Title: Proteins co-purifying with TRB3-GFP from Arabidopsis thaliana leaf nuclei, compared with an EDS1-GFP control

TRB3 is one of three closely related TELOMERE REPEAT BINDING FACTORS in Arabidopsis. These telo-box-binding proteins partner with chromatin regulators that have opposing effects, such as the activating PEAT complex and the repressive Polycomb complex PRC2. Nuclei-enriched extracts were prepared from leaves of plants overexpressing TRB3-GFP, and the fusion was captured with GFP-binding beads. EDS1-GFP pull-downs served as the background control.

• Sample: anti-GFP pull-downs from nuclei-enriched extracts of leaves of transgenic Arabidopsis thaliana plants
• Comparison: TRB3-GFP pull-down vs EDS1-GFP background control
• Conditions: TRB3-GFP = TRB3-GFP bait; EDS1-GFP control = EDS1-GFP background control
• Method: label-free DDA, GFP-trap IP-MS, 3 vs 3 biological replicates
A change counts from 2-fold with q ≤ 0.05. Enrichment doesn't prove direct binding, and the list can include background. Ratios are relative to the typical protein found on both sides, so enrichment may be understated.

Of 873 proteins tested, 85 were enriched.

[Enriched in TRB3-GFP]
{"id": "CHR4", "name": "Protein CHROMATIN REMODELING 4", "fold_change": "19×", "q": 0.02}
{"id": "TRB1", "name": "Telomere repeat-binding factor 1", "fold_change": "18×", "q": 0.003}
{"id": "ARID5", "name": "AT-rich interactive domain-containing protein 5", "fold_change": "9.7×", "q": 0.003}
{"id": "CHR12", "name": "Probable ATP-dependent DNA helicase CHR12", "fold_change": "9.3×", "q": 0.008}
{"id": "UBP5", "name": "Ubiquitin carboxyl-terminal hydrolase 5", "fold_change": "9.2×", "q": 0.008}
{"id": "AT3G58110.2", "name": "unknown protein", "fold_change": "7.7×", "q": 0.006}
{"id": "AT4G32620", "name": "Enhancer of polycomb-like transcription factor protein", "fold_change": "7.5×", "q": 0.009}
{"id": "AT5G03780.1", "name": "TRF-like 10", "fold_change": "7.1×", "q": 0.006}
{"id": "UPL3", "name": "E3 ubiquitin-protein ligase UPL3", "fold_change": "6.3×", "q": 0.003}
{"id": "FGT1", "name": "Protein FORGETTER 1", "fold_change": "6.2×", "q": 0.005}
{"id": "AT2G17930.1", "name": "Phosphatidylinositol 3- and 4-kinase family protein with FAT domain", "fold_change": "5.4×", "q": 0.02}
{"id": "ARID3", "name": "AT-rich interactive domain-containing protein 3", "fold_change": "4.9×", "q": 0.02}
{"id": "SNL2", "name": "Paired amphipathic helix protein Sin3-like 2", "fold_change": "4.8×", "q": 0.004}
{"id": "CHR17", "name": "ISWI chromatin-remodeling complex ATPase CHR17", "fold_change": "4.6×", "q": 0.02}
{"id": "ULP2B", "name": "Probable ubiquitin-like-specific protease 2B", "fold_change": "4.5×", "q": 0.02}
{"id": "AT3G06670.1", "name": "binding", "fold_change": "4.4×", "q": 0.02}
{"id": "CBP60B", "name": "Calmodulin-binding protein 60 B", "fold_change": "4.4×", "q": 0.02}
{"id": "SWI3B", "name": "SWI/SNF complex subunit SWI3B", "fold_change": "4.4×", "q": 0.03}
{"id": "AT3G54760", "name": "dentin sialophosphoprotein-related", "fold_change": "4.3×", "q": 0.005}
{"id": "ARID6", "name": "AT-rich interactive domain-containing protein 6", "fold_change": "4.1×", "q": 0.02}
{"id": "CAMTA3", "name": "Calmodulin-binding transcription activator 3", "fold_change": "4×", "q": 0.008}
{"id": "At1g10490", "name": "RNA cytidine acetyltransferase 1", "fold_change": "3.9×", "q": 0.02}
{"id": "CHR11", "name": "ISWI chromatin-remodeling complex ATPase CHR11", "fold_change": "3.8×", "q": 0.003}
{"id": "CUV", "name": "Pre-mRNA-splicing factor ATP-dependent RNA helicase DEAH7", "fold_change": "3.8×", "q": 0.03}
{"id": "NERD", "name": "Zinc finger CCCH domain-containing protein 19", "fold_change": "3.7×", "q": 0.02}
{"id": "KNAT3", "name": "Homeobox protein knotted-1-like 3", "fold_change": "3.7×", "q": 0.007}
{"id": "HAT", "name": "Zinc finger BED domain-containing protein DAYSLEEPER", "fold_change": "3.7×", "q": 0.003}
{"id": "PKL", "name": "CHD3-type chromatin-remodeling factor PICKLE", "fold_change": "3.7×", "q": 0.008}
{"id": "HMGB9", "name": "High mobility group B protein 9", "fold_change": "3.6×", "q": 0.05}
{"id": "STIPL1", "name": "Septin and tuftelin-interacting protein 1 homolog 1", "fold_change": "3.6×", "q": 0.04}
{"id": "RFC2", "name": "Replication factor C subunit 2", "fold_change": "3.5×", "q": 0.02}
{"id": "RRP5", "name": "rRNA biogenesis protein RRP5", "fold_change": "3.5×", "q": 0.02}
{"id": "BRM", "name": "ATP-dependent helicase BRM", "fold_change": "3.5×", "q": 0.003}
{"id": "JMJ14", "name": "Lysine-specific demethylase JMJ14", "fold_change": "3.5×", "q": 0.02}
{"id": "AT5G01400.1", "name": "HEAT repeat-containing protein", "fold_change": "3.4×", "q": 0.03}
{"id": "SHM1", "name": "Serine hydroxymethyltransferase 1, mitochondrial", "fold_change": "3.4×", "q": 0.02}
{"id": "RLT2", "name": "Homeobox-DDT domain protein RLT2", "fold_change": "3.2×", "q": 0.04}
{"id": "PDS5A", "name": "Sister chromatid cohesion protein PDS5 homolog A", "fold_change": "3.1×", "q": 0.009}
{"id": "RLM3", "name": "Disease resistance protein RLM3", "fold_change": "3.1×", "q": 0.02}
{"id": "At1g18610", "name": "Galactose oxidase/kelch repeat superfamily protein", "fold_change": "3.1×", "q": 0.03}
{"id": "SWO1", "name": "Protein SWOLLEN 1", "fold_change": "3.1×", "q": 0.02}
{"id": "At3g45830", "name": "unknown protein", "fold_change": "3×", "q": 0.04}
{"id": "STA1", "name": "Protein STABILIZED1", "fold_change": "3×", "q": 0.02}
{"id": "RPL37C/RPL37B/RPL37A", "name": "Large ribosomal subunit protein eL37x", "fold_change": "3×", "q": 0.05}
{"id": "RLT1", "name": "Homeobox-DDT domain protein RLT1", "fold_change": "2.9×", "q": 0.04}
{"id": "PRP31", "name": "U4/U6 small nuclear ribonucleoprotein Prp31 homolog", "fold_change": "2.9×", "q": 0.02}
{"id": "AT2G36480", "name": "ENTH/VHS family protein", "fold_change": "2.9×", "q": 0.03}
{"id": "AT3G22220", "name": "hAT transposon superfamily", "fold_change": "2.9×", "q": 0.04}
{"id": "RH14", "name": "DEAD-box ATP-dependent RNA helicase 14", "fold_change": "2.9×", "q": 0.02}
{"id": "At3g22520", "name": "unknown protein", "fold_change": "2.9×", "q": 0.02}
{"id": "At2g44730", "name": "Alcohol dehydrogenase transcription factor Myb/SANT-like family protein", "fold_change": "2.8×", "q": 0.02}
{"id": "TIC", "name": "Protein TIME FOR COFFEE", "fold_change": "2.8×", "q": 0.04}
{"id": "ARID4", "name": "AT-rich interactive domain-containing protein 4", "fold_change": "2.7×", "q": 0.04}
{"id": "RBCS-1B", "name": "Ribulose bisphosphate carboxylase small subunit 1B, chloroplastic", "fold_change": "2.7×", "q": 0.04}
{"id": "UPL1/UPL2", "name": "E3 ubiquitin-protein ligase UPL1", "fold_change": "2.7×", "q": 0.02}
{"id": "IDD5", "name": "Protein indeterminate-domain 5, chloroplastic", "fold_change": "2.7×", "q": 0.04}
{"id": "At3g19120", "name": "PIF / Ping-Pong family of plant transposases", "fold_change": "2.7×", "q": 0.02}
{"id": "CSN1", "name": "COP9 signalosome complex subunit 1", "fold_change": "2.7×", "q": 0.04}
{"id": "AL2", "name": "PHD finger protein ALFIN-LIKE 2", "fold_change": "2.6×", "q": 0.02}
{"id": "At4g18465", "name": "Probable pre-mRNA-splicing factor ATP-dependent RNA helicase DEAH9", "fold_change": "2.6×", "q": 0.02}
{"id": "AT1G58025", "name": "DNA-binding bromodomain-containing protein", "fold_change": "2.6×", "q": 0.03}
{"id": "SYN4", "name": "Sister chromatid cohesion 1 protein 4", "fold_change": "2.6×", "q": 0.03}
{"id": "SWI3A", "name": "SWI/SNF complex subunit SWI3A", "fold_change": "2.5×", "q": 0.04}
{"id": "PDS5C", "name": "Sister chromatid cohesion protein PDS5 homolog C", "fold_change": "2.4×", "q": 0.009}
{"id": "MSI1", "name": "Histone-binding protein MSI1", "fold_change": "2.3×", "q": 0.03}
{"id": "At5g67630", "name": "P-loop containing nucleoside triphosphate hydrolases superfamily protein", "fold_change": "2.2×", "q": 0.02}
{"id": "AT5G08450.3", "name": "FUNCTIONS IN: molecular_function unknown", "fold_change": "2.2×", "q": 0.03}
{"id": "NUP1", "name": "Nuclear pore complex protein NUP1", "fold_change": "2.2×", "q": 0.04}
{"id": "TAF5", "name": "Transcription initiation factor TFIID subunit 5", "fold_change": "2.2×", "q": 0.03}
{"id": "TOUSLED", "name": "Serine/threonine-protein kinase TOUSLED", "fold_change": "2.1×", "q": 0.04}
{"id": "SMC3", "name": "Structural maintenance of chromosomes protein 3", "fold_change": "2.1×", "q": 0.02}
{"id": "RIN1", "name": "RuvB-like protein 1", "fold_change": "2×", "q": 0.03}

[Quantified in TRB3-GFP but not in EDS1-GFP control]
{"gene": "TRB3", "protein": "Telomere repeat-binding factor 3", "replicates_detected": "3/3"}
{"gene": "At5g66000", "protein": "unknown protein", "replicates_detected": "3/3"}
{"gene": "EMF1", "protein": "Protein EMBRYONIC FLOWER 1", "replicates_detected": "3/3"}
{"gene": "AT4G15020.2", "protein": "hAT transposon superfamily", "replicates_detected": "3/3"}
{"gene": "NAC050", "protein": "NAC domain containing protein 50", "replicates_detected": "3/3"}
{"gene": "LUH", "protein": "Transcriptional corepressor LEUNIG_HOMOLOG", "replicates_detected": "3/3"}
{"gene": "VIR", "protein": "Protein virilizer homolog", "replicates_detected": "3/3"}
{"gene": "ATRX", "protein": "Protein CHROMATIN REMODELING 20", "replicates_detected": "3/3"}
{"gene": "INO80", "protein": "Chromatin-remodeling ATPase INO80", "replicates_detected": "3/3"}
{"gene": "TRX3", "protein": "Thioredoxin H3", "replicates_detected": "3/3"}
{"gene": "FHY3", "protein": "Protein FAR-RED ELONGATED HYPOCOTYL 3", "replicates_detected": "3/3"}
{"gene": "NDK1", "protein": "Nucleoside diphosphate kinase 1", "replicates_detected": "3/3"}
{"gene": "CAMTA5", "protein": "Calmodulin-binding transcription activator 5", "replicates_detected": "3/3"}

The nuclear preparation was not pure: the most enriched proteins include chloroplast and cytosolic enzymes such as GLN2 and GAPC2, which rank above the bait and most chromatin proteins. EMBRYONIC FLOWER 1 (EMF1), a Polycomb-associated protein, was detected only with TRB3. The paralog TRB1 also co-purifies, consistent with TRB family members associating with one another. Many enriched partners, including UBP5, the Enhancer of polycomb-like protein, the ARID proteins and several chromatin remodelling ATPases, are shared with TRB1, so much of the interactome overlaps between the two paralogs.